## Trypanosoma cruzi TCDM_06071 (3-ketoacyl-CoA reductase) [V5BCN8]

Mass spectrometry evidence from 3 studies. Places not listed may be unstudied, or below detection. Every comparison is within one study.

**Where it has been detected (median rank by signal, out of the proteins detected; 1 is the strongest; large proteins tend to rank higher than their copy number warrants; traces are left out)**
* cultured cells [rank 600 of 3200 (3 studies, 480 to 940)]
* cultured cells (Trypanosoma cruzi with Rattus norvegicus) [rank 1300 of 3100 (1 study)]

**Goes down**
* Trypanosoma cruzi Sylvio X10 metacyclic trypomastigotes purified from culture vs Trypanosoma cruzi Sylvio X10 epimastigotes from axenic culture; metacyclic trypomastigotes vs epimastigotes: 1.4-fold (n=4)
* Trypanosoma cruzi Sylvio X10 amastigotes purified from infected H9-C2 cardiomyocyte cultures vs Trypanosoma cruzi Sylvio X10 epimastigotes from axenic culture; amastigotes vs epimastigotes: 1.7-fold (n=4)